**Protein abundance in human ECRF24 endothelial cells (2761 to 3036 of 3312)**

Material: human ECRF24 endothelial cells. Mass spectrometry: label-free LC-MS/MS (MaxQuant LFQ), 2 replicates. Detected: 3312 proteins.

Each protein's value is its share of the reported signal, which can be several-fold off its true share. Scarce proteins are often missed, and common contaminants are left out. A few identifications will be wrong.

gene_name	protein	amount (ppm)	found_in
ZNF598	E3 ubiquitin-protein ligase ZNF598	6.3	1/2
PAIP2	Polyadenylate-binding protein-interacting protein 2	6.3	1/2
RLIG1	RNA ligase 1	6.3	1/2
COA6	Cytochrome c oxidase assembly factor 6 homolog	6.3	1/2
LSM1	U6 snRNA-associated Sm-like protein LSm1	6.3	1/2
RMDN3	Regulator of microtubule dynamics protein 3	6.3	1/2
PIGT	GPI-anchor transamidase component PIGT	6.2	1/2
MAP2K3	Dual specificity mitogen-activated protein kinase kinase 3	6.2	1/2
TACC1	Transforming acidic coiled-coil-containing protein 1	6.2	1/2
CRKL	Crk-like protein	6.2	1/2
MED15	Mediator of RNA polymerase II transcription subunit 15	6.2	1/2
DUSP23	Dual specificity protein phosphatase 23	6.2	1/2
C1RL	Complement C1r subcomponent-like protein	6.2	1/2
NDUFB8	NADH dehydrogenase [ubiquinone] 1 beta subcomplex subunit 8, mitochondrial	6.2	1/2
LTN1	E3 ubiquitin-protein ligase listerin	6.1	1/2
GPKOW	G-patch domain and KOW motifs-containing protein	6.1	1/2
STAB1	Stabilin-1	6.1	1/2
NDC80	Kinetochore protein NDC80 homolog	6.1	1/2
IRF2BP2	Interferon regulatory factor 2-binding protein 2	6.1	1/2
NDUFA12	NADH dehydrogenase [ubiquinone] 1 alpha subcomplex subunit 12	6.1	1/2
FAM114A2	Protein FAM114A2	6.1	1/2
ISOC2	Isochorismatase domain-containing protein 2	6.1	1/2
TRIM33	E3 ubiquitin-protein ligase TRIM33	6.1	1/2
CLCN7	H(+)/Cl(-) exchange transporter 7	6.1	1/2
OXSM	3-oxoacyl-[acyl-carrier-protein] synthase, mitochondrial	6.1	1/2
LPCAT2	Lysophosphatidylcholine acyltransferase 2	6	1/2
SLC35F6	Solute carrier family 35 member F6	6	1/2
BET1	BET1 homolog	6	1/2
OSBPL11	Oxysterol-binding protein-related protein 11	6	1/2
NCSTN	Nicastrin	6	1/2
FAM241A	Uncharacterized protein FAM241A	6	1/2
DCTN6	Dynactin subunit 6	6	1/2
ROMO1	Reactive oxygen species modulator 1	6	1/2
ZCCHC3	Zinc finger CCHC domain-containing protein 3	6	1/2
NCBP3	Nuclear cap-binding protein subunit 3	5.9	1/2
CCDC43	Coiled-coil domain-containing protein 43	5.9	1/2
FN3KRP	Ketosamine-3-kinase	5.9	1/2
SSU72	RNA polymerase II subunit A C-terminal domain phosphatase SSU72	5.9	1/2
GLYR1	Cytokine-like nuclear factor N-PAC	5.9	1/2
NT5E	5'-nucleotidase	5.9	1/2
EED	Polycomb protein EED	5.9	1/2
DHX36	ATP-dependent DNA/RNA helicase DHX36	5.8	1/2
ANO10	Anoctamin-10	5.8	1/2
PPP4R2	Serine/threonine-protein phosphatase 4 regulatory subunit 2	5.8	1/2
NELFA	Negative elongation factor A	5.8	1/2
PPM1B	Protein phosphatase 1B	5.8	1/2
NEFH	Neurofilament heavy polypeptide	5.7	1/2
RBM42	RNA-binding protein 42	5.7	1/2
TMED3	Transmembrane emp24 domain-containing protein 3	5.7	1/2
VWF	von Willebrand factor	5.7	1/2
MRPL28	Large ribosomal subunit protein bL28m	5.7	1/2
ZNF330	Zinc finger protein 330	5.7	1/2
AK6	Adenylate kinase isoenzyme 6	5.7	1/2
SUZ12	Polycomb protein SUZ12	5.7	1/2
PIGK	GPI-anchor transamidase	5.7	1/2
ISG20	Interferon-stimulated gene 20 kDa protein	5.7	1/2
LLGL1	Lethal(2) giant larvae protein homolog 1	5.7	1/2
GALNT7	N-acetylgalactosaminyltransferase 7	5.7	1/2
RIOX2	Ribosomal oxygenase 2	5.7	1/2
C11orf68	UPF0696 protein C11orf68	5.7	1/2
POLR2I	DNA-directed RNA polymerase II subunit RPB9	5.7	1/2
SHPK	Sedoheptulokinase	5.6	1/2
KIF20A	Kinesin-like protein KIF20A	5.6	1/2
GCDH	Glutaryl-CoA dehydrogenase, mitochondrial	5.6	1/2
FNTB	Protein farnesyltransferase subunit beta	5.6	1/2
SREK1	Splicing regulatory glutamine/lysine-rich protein 1	5.6	1/2
RNF40	E3 ubiquitin-protein ligase BRE1B	5.6	1/2
ATP6V1H	V-type proton ATPase subunit H	5.6	1/2
SP1	Transcription factor Sp1	5.6	1/2
PRP4K	Serine/threonine-protein kinase PRP4 homolog	5.6	1/2
ISY1	Pre-mRNA-splicing factor ISY1 homolog	5.6	1/2
UBR5	E3 ubiquitin-protein ligase UBR5	5.6	1/2
PIK3R4	Phosphoinositide 3-kinase regulatory subunit 4	5.6	1/2
CHAF1B	Chromatin assembly factor 1 subunit B	5.6	1/2
PPHLN1	Periphilin-1	5.6	1/2
GBP1/GBP3	Guanylate-binding protein 1	5.6	1/2
SPC25	Kinetochore protein Spc25	5.6	1/2
BOD1L1/BOD1	Biorientation of chromosomes in cell division protein 1-like 1	5.5	1/2
PSMG3	Proteasome assembly chaperone 3	5.5	1/2
RIPOR1	Rho family-interacting cell polarization regulator 1	5.5	1/2
ATP13A1	Endoplasmic reticulum transmembrane helix translocase	5.5	1/2
LTV1	Protein LTV1 homolog	5.5	1/2
CST3	Cystatin-C	5.5	1/2
PRKAA1/PRKAA2	5'-AMP-activated protein kinase catalytic subunit alpha-1	5.5	1/2
DBT	Lipoamide acyltransferase component of branched-chain alpha-keto acid dehydrogenase complex, mitochondrial	5.5	1/2
NT5C3A	Cytosolic 5'-nucleotidase 3A	5.4	1/2
CCDC51	Mitochondrial potassium channel	5.4	1/2
DNAJB12	DnaJ homolog subfamily B member 12	5.4	1/2
SIRPA/SIRPB1/SIRPG	Tyrosine-protein phosphatase non-receptor type substrate 1	5.4	1/2
LEO1	RNA polymerase-associated protein LEO1	5.4	1/2
CNOT3	CCR4-NOT transcription complex subunit 3	5.4	1/2
RBM28	RNA-binding protein 28	5.4	1/2
TBRG4	FAST kinase domain-containing protein 4	5.4	1/2
SNX8	Sorting nexin-8	5.4	1/2
KMT2C	Histone-lysine N-methyltransferase 2C	5.4	1/2
VPS11	Vacuolar protein sorting-associated protein 11 homolog	5.4	1/2
MAD1L1	Mitotic spindle assembly checkpoint protein MAD1	5.4	1/2
NELFCD	Negative elongation factor C/D	5.4	1/2
ZC3HC1	Zinc finger C3HC-type protein 1	5.3	1/2
MRPL32	Large ribosomal subunit protein bL32m	5.3	1/2
USP3	Ubiquitin carboxyl-terminal hydrolase 3	5.3	1/2
TACSTD2	Tumor-associated calcium signal transducer 2	5.3	1/2
TRNT1	CCA tRNA nucleotidyltransferase 1, mitochondrial	5.3	1/2
GTF2B	Transcription initiation factor IIB	5.3	1/2
NFIC	Nuclear factor 1 C-type	5.3	1/2
LAMTOR2	Ragulator complex protein LAMTOR2	5.3	1/2
TMF1	TATA element modulatory factor	5.3	1/2
ZC3H4	Zinc finger CCCH domain-containing protein 4	5.3	1/2
ZC3H18	Zinc finger CCCH domain-containing protein 18	5.3	1/2
ERGIC3	Endoplasmic reticulum-Golgi intermediate compartment protein 3	5.3	1/2
MAGT1	Dolichyl-diphosphooligosaccharide--protein glycosyltransferase subunit MAGT1	5.2	1/2
HTATIP2	Protein HTATIP2	5.2	1/2
NALCN	Sodium leak channel NALCN	5.2	1/2
DHX37	Probable ATP-dependent RNA helicase DHX37	5.2	1/2
SVIP	Small VCP/p97-interacting protein	5.2	1/2
YIF1B	Protein YIF1B	5.2	1/2
QRICH1	Transcriptional regulator QRICH1	5.2	1/2
USP47	Ubiquitin carboxyl-terminal hydrolase 47	5.2	1/2
RABGAP1	Rab GTPase-activating protein 1	5.2	1/2
ECD	Protein ecdysoneless homolog	5.1	1/2
CACNA2D1	Voltage-dependent calcium channel subunit alpha-2/delta-1	5.1	1/2
ACOT1/ACOT2	Acyl-coenzyme A thioesterase 1	5.1	1/2
LIG3	DNA ligase 3	5.1	1/2
OCIAD2	OCIA domain-containing protein 2	5.1	1/2
COQ9	Ubiquinone biosynthesis protein COQ9, mitochondrial	5.1	1/2
QTRT2	Queuine tRNA-ribosyltransferase accessory subunit 2	5	1/2
RCC1L	RCC1-like G exchanging factor-like protein	5	1/2
TBK1	Serine/threonine-protein kinase TBK1	5	1/2
CC2D1A	Coiled-coil and C2 domain-containing protein 1A	5	1/2
FZD6	Frizzled-6	5	1/2
ACBD6	Acyl-CoA-binding domain-containing protein 6	5	1/2
HSPA13	Heat shock 70 kDa protein 13	5	1/2
TSSC4	U5 small nuclear ribonucleoprotein TSSC4	5	1/2
DDX24	ATP-dependent RNA helicase DDX24	5	1/2
APPL1	DCC-interacting protein 13-alpha	5	1/2
AMDHD2	N-acetylglucosamine-6-phosphate deacetylase	5	1/2
ARFIP2	Arfaptin-2	4.9	1/2
EPN2	Epsin-2	4.9	1/2
SCRN2	Secernin-2	4.9	1/2
MPI	Mannose-6-phosphate isomerase	4.9	1/2
ATP6AP1	V-type proton ATPase subunit S1	4.9	1/2
RP2	Protein XRP2	4.9	1/2
ELP2	Elongator complex protein 2	4.9	1/2
NABP2/NABP1	SOSS complex subunit B1	4.9	1/2
RELL1	RELT-like protein 1	4.9	1/2
RIF1	Telomere-associated protein RIF1	4.9	1/2
POLR1E	DNA-directed RNA polymerase I subunit RPA49	4.9	1/2
IGFBP7	Insulin-like growth factor-binding protein 7	4.9	1/2
KRAS	GTPase KRas	4.9	1/2
FYCO1	FYVE and coiled-coil domain-containing protein 1	4.9	1/2
TMEM11	Transmembrane protein 11, mitochondrial	4.9	1/2
PLK1	Serine/threonine-protein kinase PLK1	4.9	1/2
WDR46	WD repeat-containing protein 46	4.9	1/2
CCS	Copper chaperone for superoxide dismutase	4.8	1/2
C5orf22	UPF0489 protein C5orf22	4.8	1/2
RAMAC	RNA guanine-N7 methyltransferase activating subunit	4.8	1/2
RAB9A/RAB9B	Ras-related protein Rab-9A	4.8	1/2
NEU1	Sialidase-1	4.8	1/2
ACY1	Aminoacylase-1	4.8	1/2
RIN1	Ras and Rab interactor 1	4.8	1/2
FGD4	FYVE, RhoGEF and PH domain-containing protein 4	4.8	1/2
ATG7	Ubiquitin-like modifier-activating enzyme ATG7	4.8	1/2
CSNK1D	Casein kinase I isoform delta	4.8	1/2
TMED1	Transmembrane emp24 domain-containing protein 1	4.8	1/2
DDX50	ATP-dependent RNA helicase DDX50	4.8	1/2
SCAF8	SR-related and CTD-associated factor 8	4.8	1/2
GLIPR1	Glioma pathogenesis-related protein 1	4.7	1/2
VAMP5	Vesicle-associated membrane protein 5	4.7	1/2
PAK1	Serine/threonine-protein kinase PAK 1	4.7	1/2
TMEM126A	Transmembrane protein 126A	4.7	1/2
NIBAN1/RAPGEFL1	Protein Niban 1	4.7	1/2
VPS18	Vacuolar protein sorting-associated protein 18 homolog	4.7	1/2
POLR1H	DNA-directed RNA polymerase I subunit RPA12	4.7	1/2
TPRKB	EKC/KEOPS complex subunit TPRKB	4.7	1/2
PRKCI	Protein kinase C iota type	4.7	1/2
RBM12B	RNA-binding protein 12B	4.7	1/2
LBP	Lipopolysaccharide-binding protein	4.6	1/2
CDK12/CDK13	Cyclin-dependent kinase 12	4.6	1/2
ACOX1	Peroxisomal acyl-coenzyme A oxidase 1	4.6	1/2
CHEK1	Serine/threonine-protein kinase Chk1	4.6	1/2
MRPS17	Small ribosomal subunit protein uS17m	4.6	1/2
KDM1A	Lysine-specific histone demethylase 1A	4.6	1/2
ATG5	Autophagy protein 5	4.6	1/2
NFXL1	NF-X1-type zinc finger protein NFXL1	4.6	1/2
GPLD1	Phosphatidylinositol-glycan-specific phospholipase D	4.6	1/2
POLD3	DNA polymerase delta subunit 3	4.6	1/2
AARS2	Alanine--tRNA ligase, mitochondrial	4.6	1/2
RANBP9	Ran-binding protein 9	4.6	1/2
APOO	MICOS complex subunit MIC26	4.5	1/2
VPS33A	Vacuolar protein sorting-associated protein 33A	4.5	1/2
RIOK2	Serine/threonine-protein kinase RIO2	4.5	1/2
MKI67	Proliferation marker protein Ki-67	4.5	1/2
LAMA4	Laminin subunit alpha-4	4.5	1/2
SMG8	Nonsense-mediated mRNA decay factor SMG8	4.5	1/2
MICAL2	[F-actin]-monooxygenase MICAL2	4.5	1/2
KCMF1	E3 ubiquitin-protein ligase KCMF1	4.5	1/2
RDH13	Retinol dehydrogenase 13	4.5	1/2
ATP11C	Phospholipid-transporting ATPase IG	4.5	1/2
PLEKHO2	Pleckstrin homology domain-containing family O member 2	4.5	1/2
MOB2	MOB kinase activator 2	4.5	1/2
SCARF1	Scavenger receptor class F member 1	4.5	1/2
DLGAP4	Disks large-associated protein 4	4.5	1/2
WASH3P/WASH2P/WASHC1/…	Putative WAS protein family homolog 3	4.5	1/2
TIMM21	Mitochondrial import inner membrane translocase subunit Tim21	4.5	1/2
MEPCE	7SK snRNA methylphosphate capping enzyme	4.4	1/2
TKFC	Triokinase/FMN cyclase	4.4	1/2
CCNB1	G2/mitotic-specific cyclin-B1	4.4	1/2
WIPI2	WD repeat domain phosphoinositide-interacting protein 2	4.4	1/2
PAAF1	Proteasomal ATPase-associated factor 1	4.4	1/2
NDUFB7	NADH dehydrogenase [ubiquinone] 1 beta subcomplex subunit 7	4.4	1/2
GPX3	Glutathione peroxidase 3	4.4	1/2
FSD1	Fibronectin type III and SPRY domain-containing protein 1	4.4	1/2
PRCC	Proline-rich protein PRCC	4.4	1/2
FTSJ1	tRNA (cytidine(32)/guanosine(34)-2'-O)-methyltransferase	4.4	1/2
UBE4B	Ubiquitin conjugation factor E4 B	4.4	1/2
PLCL1	Inactive phospholipase C-like protein 1	4.4	1/2
SLC43A3	Equilibrative nucleobase transporter 1	4.4	1/2
MED29	Mediator of RNA polymerase II transcription subunit 29	4.3	1/2
MRPS14	Small ribosomal subunit protein uS14m	4.3	1/2
MOCS2	Molybdopterin synthase catalytic subunit	4.3	1/2
GOLGA7	Golgin subfamily A member 7	4.3	1/2
PLSCR4	Phospholipid scramblase 4	4.3	1/2
MRPS30	Large ribosomal subunit protein mL65	4.3	1/2
SCD5	Stearoyl-CoA desaturase 5	4.3	1/2
RPAP1	RNA polymerase II-associated protein 1	4.3	1/2
POLR1F	DNA-directed RNA polymerase I subunit RPA43	4.3	1/2
EIF2D	Eukaryotic translation initiation factor 2D	4.3	1/2
ADGRL4	Adhesion G protein-coupled receptor L4	4.3	1/2
SLC35F2	Solute carrier family 35 member F2	4.2	1/2
MRPS18A	Large ribosomal subunit protein mL66	4.2	1/2
AUP1	Lipid droplet-regulating VLDL assembly factor AUP1	4.2	1/2
CLEC2B	C-type lectin domain family 2 member B	4.2	1/2
THEM4	Acyl-coenzyme A thioesterase THEM4	4.2	1/2
YTHDC1	YTH domain-containing protein 1	4.2	1/2
CTCF	Transcriptional repressor CTCF	4.2	1/2
USP19	Ubiquitin carboxyl-terminal hydrolase 19	4.2	1/2
GPAA1	GPI-anchor transamidase component GPAA1	4.2	1/2
LRSAM1	E3 ubiquitin-protein ligase LRSAM1	4.2	1/2
YJU2	Splicing factor YJU2	4.2	1/2
CMTR1	Cap-specific mRNA (nucleoside-2'-O-)-methyltransferase 1	4.2	1/2
DEGS1	Sphingolipid delta(4)-desaturase DES1	4.2	1/2
STRIP1/STRIP2	Striatin-interacting protein 1	4.2	1/2
NOTCH1	Neurogenic locus notch homolog protein 1	4.1	1/2
SRGAP2/SRGAP2C	SLIT-ROBO Rho GTPase-activating protein 2	4.1	1/2
TSC22D2/TSC22D3/TSC22D4	TSC22 domain family protein 2	4.1	1/2
XXYLT1	Xyloside xylosyltransferase 1	4.1	1/2
TEX10	Testis-expressed protein 10	4.1	1/2
MICOS13	MICOS complex subunit MIC13	4.1	1/2
CD320	CD320 antigen	4.1	1/2
ADAMTS1	A disintegrin and metalloproteinase with thrombospondin motifs 1	4.1	1/2
CDK7/DCLK3	Cyclin-dependent kinase 7	4.1	1/2
SMARCD2/SMARCD3	SWI/SNF-related matrix-associated actin-dependent regulator of chromatin subfamily D member 2	4.1	1/2
GOSR1	Golgi SNAP receptor complex member 1	4.1	1/2
MRPL55	Large ribosomal subunit protein mL55	4.1	1/2
STK4	Serine/threonine-protein kinase 4	4.1	1/2
MVB12A	Multivesicular body subunit 12A	4.1	1/2
THOC7	THO complex subunit 7	4.1	1/2
SPRYD4	SPRY domain-containing protein 4	4.1	1/2
CMC2	COX assembly mitochondrial protein 2 homolog	4.1	1/2
UBXN6	UBX domain-containing protein 6	4	1/2
QSOX1	Sulfhydryl oxidase 1	4	1/2
MRPL22	Large ribosomal subunit protein uL22m	4	1/2
UBXN7	UBX domain-containing protein 7	4	1/2
CIP2A	Protein CIP2A	4	1/2
MRM3	rRNA methyltransferase 3, mitochondrial	4	1/2
PPP1R10	Serine/threonine-protein phosphatase 1 regulatory subunit 10	4	1/2
MAP7D3	MAP7 domain-containing protein 3	4	1/2
HDDC2	5'-deoxynucleotidase HDDC2	4	1/2
SYT11	Synaptotagmin-11	4	1/2
NFKBIB	NF-kappa-B inhibitor beta	4	1/2
NDUFB3	NADH dehydrogenase [ubiquinone] 1 beta subcomplex subunit 3	3.9	1/2
HSP90AB4P	Putative heat shock protein HSP 90-beta 4	3.9	1/2
EXOC8	Exocyst complex component 8	3.9	1/2
AGFG2	Arf-GAP domain and FG repeat-containing protein 2	3.9	1/2
ITSN2	Intersectin-2	3.9	1/2
TELO2	Telomere length regulation protein TEL2 homolog	3.9	1/2